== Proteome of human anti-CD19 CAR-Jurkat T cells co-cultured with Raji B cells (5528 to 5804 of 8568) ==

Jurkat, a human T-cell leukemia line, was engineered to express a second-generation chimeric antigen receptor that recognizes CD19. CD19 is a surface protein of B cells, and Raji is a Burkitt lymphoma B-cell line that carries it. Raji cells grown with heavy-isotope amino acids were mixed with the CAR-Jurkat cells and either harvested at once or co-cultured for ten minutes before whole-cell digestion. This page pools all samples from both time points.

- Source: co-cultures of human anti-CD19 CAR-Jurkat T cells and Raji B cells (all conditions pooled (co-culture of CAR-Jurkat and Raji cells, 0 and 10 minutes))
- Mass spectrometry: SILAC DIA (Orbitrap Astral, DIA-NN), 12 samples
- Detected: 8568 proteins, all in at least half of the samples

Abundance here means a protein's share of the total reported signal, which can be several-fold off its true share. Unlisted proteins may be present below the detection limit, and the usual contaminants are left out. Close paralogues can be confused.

- MTG1 [Q9BT17]: 19 ppm
- PPOX [P50336]: 19 ppm
- PPFIBP1 [Q86W92]: 19 ppm
- KBTBD7 [Q8WVZ9]: 19 ppm
- GATC [O43716]: 19 ppm
- BIN3 [Q9NQY0]: 19 ppm
- ZDHHC13 [Q8IUH4]: 19 ppm
- STING1 [Q86WV6]: 19 ppm
- RNF31 [Q96EP0]: 19 ppm
- SDHAF3 [Q9NRP4]: 19 ppm
- ACTG2 [P63267]: 19 ppm
- INTS8 [Q75QN2]: 19 ppm
- RASGRP1 [O95267]: 19 ppm
- MAPDA [Q6DHV7]: 19 ppm
- JUND [P17535]: 19 ppm
- ATP6V0A2 [Q9Y487]: 19 ppm
- GXYLT2 [A0PJZ3]: 19 ppm
- MIF4GD [A9UHW6]: 19 ppm
- TMOD2 [Q9NZR1]: 19 ppm
- EDEM1 [Q92611]: 19 ppm
- RPAIN [Q86UA6]: 19 ppm
- SLC12A7 [Q9Y666]: 19 ppm
- DGCR8 [Q8WYQ5]: 19 ppm
- RNPC3 [Q96LT9]: 19 ppm
- ATG16L1 [Q676U5]: 19 ppm
- MED8 [Q96G25]: 19 ppm
- GOSR1 [O95249]: 19 ppm
- RREB1 [Q92766]: 19 ppm
- COQ7 [Q99807]: 19 ppm
- STARD7 [Q9NQZ5]: 19 ppm
- ZBTB21 [Q9ULJ3]: 19 ppm
- PSMG4 [Q5JS54]: 19 ppm
- AIDA [Q96BJ3]: 19 ppm
- ANAPC16 [Q96DE5]: 19 ppm
- RPUSD4 [Q96CM3]: 19 ppm
- LZTS1 [Q9Y250]: 19 ppm
- MED25 [Q71SY5]: 19 ppm
- GRAMD1A [Q96CP6]: 19 ppm
- RAD51C [O43502]: 19 ppm
- BLZF1 [Q9H2G9]: 19 ppm
- NSD1 [Q96L73]: 19 ppm
- MMACHC [Q9Y4U1]: 19 ppm
- TRADD [Q15628]: 19 ppm
- TYSND1 [Q2T9J0]: 19 ppm
- SCFD2 [Q8WU76]: 19 ppm
- DSG2 [Q14126]: 19 ppm
- DOC2A [Q14183]: 19 ppm
- MTHFR [P42898]: 19 ppm
- NCEH1 [Q6PIU2]: 19 ppm
- BAK1 [Q16611]: 19 ppm
- UBE2H [P62256]: 19 ppm
- DIP2A [Q14689]: 19 ppm
- TAPBPL [Q9BX59]: 19 ppm
- POM121C [A8CG34]: 19 ppm
- MSL2 [Q9HCI7]: 19 ppm
- MAP3K20 [Q9NYL2]: 19 ppm
- TEP1 [Q99973]: 19 ppm
- TARS3 [A2RTX5]: 19 ppm
- TAF4 [O00268]: 19 ppm
- COMMD10 [Q9Y6G5]: 19 ppm
- AGAP2 [Q99490]: 19 ppm
- NUDT16 [Q96DE0]: 19 ppm
- BLOC1S6 [Q9UL45]: 19 ppm
- TTC17 [Q96AE7]: 19 ppm
- PAK4 [O96013]: 19 ppm
- USP28 [Q96RU2]: 19 ppm
- STK3 [Q13188]: 19 ppm
- PNMA2 [Q9UL42]: 19 ppm
- RAPGEF1 [Q13905]: 19 ppm
- KANSL3 [Q9P2N6]: 19 ppm
- WDR91 [A4D1P6]: 19 ppm
- DNTTIP1 [Q9H147]: 19 ppm
- CDKN2C [P42773]: 19 ppm
- RPL26L1 [Q9UNX3]: 19 ppm
- EMB [Q6PCB8]: 19 ppm
- ZYG11B [Q9C0D3]: 19 ppm
- FBRSL1 [Q9HCM7]: 19 ppm
- PLEKHG1 [Q9ULL1]: 19 ppm
- NSMAF [Q92636]: 19 ppm
- CEP72 [Q9P209]: 19 ppm
- ARHGEF11 [O15085]: 19 ppm
- SP140 [Q13342]: 19 ppm
- PRKCI [P41743]: 19 ppm
- DSCAML1 [Q8TD84]: 19 ppm
- STN1 [Q9H668]: 19 ppm
- CCNL2 [Q96S94]: 19 ppm
- HDAC6 [Q9UBN7]: 19 ppm
- CD180 [Q99467]: 19 ppm
- DTNBP1 [Q96EV8]: 19 ppm
- ATG13 [O75143]: 19 ppm
- PLD4 [Q96BZ4]: 19 ppm
- MAPK7 [Q13164]: 19 ppm
- CCNB2 [O95067]: 19 ppm
- LAMA3 [Q16787]: 19 ppm
- AGPAT1 [Q99943]: 18 ppm
- PATZ1 [Q9HBE1]: 18 ppm
- CSNK1D [P48730]: 18 ppm
- KDM1B [Q8NB78]: 18 ppm
- BRIP1 [Q9BX63]: 18 ppm
- PHAF1 [Q9BSU1]: 18 ppm
- MSL3 [Q8N5Y2]: 18 ppm
- LIX1L [Q8IVB5]: 18 ppm
- TRIM5 [Q9C035]: 18 ppm
- ZNF24 [P17028]: 18 ppm
- GSTM4 [Q03013]: 18 ppm
- DGAT1 [O75907]: 18 ppm
- COQ3 [Q9NZJ6]: 18 ppm
- AGA [P20933]: 18 ppm
- MAN1A2 [O60476]: 18 ppm
- CAMLG [P49069]: 18 ppm
- TMEM9 [Q9P0T7]: 18 ppm
- METTL18 [O95568]: 18 ppm
- PIP4P1 [Q86T03]: 18 ppm
- PACC1 [Q9H813]: 18 ppm
- NKTR [P30414]: 18 ppm
- TRIM37 [O94972]: 18 ppm
- UAP1L1 [Q3KQV9]: 18 ppm
- MINDY3 [Q9H8M7]: 18 ppm
- CERS5 [Q8N5B7]: 18 ppm
- RAF1 [P04049]: 18 ppm
- HIP1 [O00291]: 18 ppm
- BUB1 [O43683]: 18 ppm
- MAD2L1BP [Q15013]: 18 ppm
- SEMA4D [Q92854]: 18 ppm
- MRPS18C [Q9Y3D5]: 18 ppm
- SAC3D1 [A6NKF1]: 18 ppm
- TP53I11 [O14683]: 18 ppm
- WDR6 [Q9NNW5]: 18 ppm
- ZBTB46 [Q86UZ6]: 18 ppm
- FEM1A [Q9BSK4]: 18 ppm
- LAMTOR5 [O43504]: 18 ppm
- CEP76 [Q8TAP6]: 18 ppm
- TM7SF2 [O76062]: 18 ppm
- UXT [Q9UBK9]: 18 ppm
- ERCC1 [P07992]: 18 ppm
- PECR [Q9BY49]: 18 ppm
- ACD [Q96AP0]: 18 ppm
- SLC12A9 [Q9BXP2]: 18 ppm
- PHKA1 [P46020]: 18 ppm
- MICAL3 [Q7RTP6]: 18 ppm
- CLSTN1 [O94985]: 18 ppm
- EIF5A2 [Q9GZV4]: 18 ppm
- COMMD5 [Q9GZQ3]: 18 ppm
- MAZ [P56270]: 18 ppm
- STX2 [P32856]: 18 ppm
- WDR7 [Q9Y4E6]: 18 ppm
- STRN4 [Q9NRL3]: 18 ppm
- CD83 [Q01151]: 18 ppm
- RAB24 [Q969Q5]: 18 ppm
- SLC44A2 [Q8IWA5]: 18 ppm
- CDCA3 [Q99618]: 18 ppm
- TBL1X [O60907]: 18 ppm
- DHX57 [Q6P158]: 18 ppm
- RAB22A [Q9UL26]: 18 ppm
- BCL2A1 [Q16548]: 18 ppm
- MTMR2 [Q13614]: 18 ppm
- PIP4P2 [Q8N4L2]: 18 ppm
- TRIT1 [Q9H3H1]: 18 ppm
- COQ8A [Q8NI60]: 18 ppm
- COMMD8 [Q9NX08]: 18 ppm
- MED30 [Q96HR3]: 18 ppm
- TRAF5 [O00463]: 18 ppm
- NARF [Q9UHQ1]: 18 ppm
- CD72 [P21854]: 18 ppm
- ENO3 [P13929]: 18 ppm
- FAM32A [Q9Y421]: 18 ppm
- PHF10 [Q8WUB8]: 18 ppm
- UBE2B [P63146]: 18 ppm
- EHBP1 [Q8NDI1]: 18 ppm
- LONP2 [Q86WA8]: 18 ppm
- H6PD [O95479]: 18 ppm
- ERCC6 [Q03468]: 18 ppm
- CCDC85C [A6NKD9]: 18 ppm
- AP5B1 [Q2VPB7]: 18 ppm
- SH2B2 [O14492]: 18 ppm
- RBM23 [Q86U06]: 18 ppm
- PEX19 [P40855]: 18 ppm
- FGD2 [Q7Z6J4]: 18 ppm
- NADSYN1 [Q6IA69]: 18 ppm
- CCDC106 [Q9BWC9]: 18 ppm
- ZNF236 [Q9UL36]: 18 ppm
- PRR36 [Q9H6K5]: 18 ppm
- ACAD11 [Q709F0]: 18 ppm
- MAPK9 [P45984]: 18 ppm
- ARHGEF12 [Q9NZN5]: 18 ppm
- RINT1 [Q6NUQ1]: 18 ppm
- ZFP91 [Q96JP5]: 18 ppm
- RAP1GAP2 [Q684P5]: 18 ppm
- VPS26C [O14972]: 18 ppm
- RHOH [Q15669]: 18 ppm
- LRIF1 [Q5T3J3]: 18 ppm
- SDR39U1 [Q9NRG7]: 18 ppm
- PRKD3 [O94806]: 18 ppm
- ZNF148 [Q9UQR1]: 18 ppm
- WDCP [Q9H6R7]: 18 ppm
- MICU1 [Q9BPX6]: 18 ppm
- TGOLN2 [O43493]: 18 ppm
- NDEL1 [Q9GZM8]: 18 ppm
- MTIF3 [Q9H2K0]: 18 ppm
- ASB8 [Q9H765]: 18 ppm
- HPS3 [Q969F9]: 18 ppm
- KLHL25 [Q9H0H3]: 18 ppm
- SUV39H2 [Q9H5I1]: 18 ppm
- TMED1 [Q13445]: 18 ppm
- NDUFAF5 [Q5TEU4]: 18 ppm
- B3GNT2 [Q9NY97]: 18 ppm
- HPS6 [Q86YV9]: 18 ppm
- CAMKK2 [Q96RR4]: 18 ppm
- HSCB [Q8IWL3]: 18 ppm
- SRD5A3 [Q9H8P0]: 18 ppm
- OGFOD2 [Q6N063]: 18 ppm
- PNISR [Q8TF01]: 18 ppm
- RGS19 [P49795]: 18 ppm
- AKAP10 [O43572]: 18 ppm
- LYRM2 [Q9NU23]: 18 ppm
- BNIP2 [Q12982]: 18 ppm
- ACOX3 [O15254]: 18 ppm
- PRRC2B [Q5JSZ5]: 18 ppm
- TMEM165 [Q9HC07]: 18 ppm
- PMS1 [P54277]: 18 ppm
- SLC43A3 [Q8NBI5]: 18 ppm
- PCGF6 [Q9BYE7]: 18 ppm
- UBAC2 [Q8NBM4]: 18 ppm
- SHQ1 [Q6PI26]: 18 ppm
- STARD9 [Q9P2P6]: 18 ppm
- TRIQK [Q629K1]: 18 ppm
- NUDT6 [P53370]: 17 ppm
- IBTK [Q9P2D0]: 17 ppm
- POLR2J [P52435]: 17 ppm
- NUBPL [Q8TB37]: 17 ppm
- PCLO [Q9Y6V0]: 17 ppm
- SLC35A1 [P78382]: 17 ppm
- RBFA [Q8N0V3]: 17 ppm
- RBFOX2 [O43251]: 17 ppm
- CDK11A [Q9UQ88]: 17 ppm
- CENPQ [Q7L2Z9]: 17 ppm
- MMGT1 [Q8N4V1]: 17 ppm
- PAN3 [Q58A45]: 17 ppm
- NAXD [Q8IW45]: 17 ppm
- HEXD [Q8WVB3]: 17 ppm
- NEK6 [Q9HC98]: 17 ppm
- RGPD1/RGPD2 [P0DJD0]: 17 ppm
- TAF2 [Q6P1X5]: 17 ppm
- CDK8 [P49336]: 17 ppm
- CTTN [Q14247]: 17 ppm
- SPATS2 [Q86XZ4]: 17 ppm
- CIAO2B [Q9Y3D0]: 17 ppm
- GAS7 [O60861]: 17 ppm
- RCE1 [Q9Y256]: 17 ppm
- WDR47 [O94967]: 17 ppm
- STXBP5 [Q5T5C0]: 17 ppm
- LCLAT1 [Q6UWP7]: 17 ppm
- SEMA4A [Q9H3S1]: 17 ppm
- ANKRD40 [Q6AI12]: 17 ppm
- FIGNL1 [Q6PIW4]: 17 ppm
- CCDC174 [Q6PII3]: 17 ppm
- STARD3NL [O95772]: 17 ppm
- CCP110 [O43303]: 17 ppm
- DHRS7B [Q6IAN0]: 17 ppm
- MCFD2 [Q8NI22]: 17 ppm
- DAP [P51397]: 17 ppm
- B4GAT1 [O43505]: 17 ppm
- ATF7 [P17544]: 17 ppm
- BLTP3B [A0JNW5]: 17 ppm
- SCAI [Q8N9R8]: 17 ppm
- LGMN [Q99538]: 17 ppm
- HDAC8 [Q9BY41]: 17 ppm
- ZNF146 [Q15072]: 17 ppm
- TRNAU1AP [Q9NX07]: 17 ppm
- PLXNA1 [Q9UIW2]: 17 ppm
- NHEJ1 [Q9H9Q4]: 17 ppm
- ZFTRAF1 [P0DTL6]: 17 ppm
- WASHC3 [Q9Y3C0]: 17 ppm
- MYH14 [Q7Z406]: 17 ppm
- RHOF [Q9HBH0]: 17 ppm
- SFT2D3 [Q587I9]: 17 ppm
- PRMT9 [Q6P2P2]: 17 ppm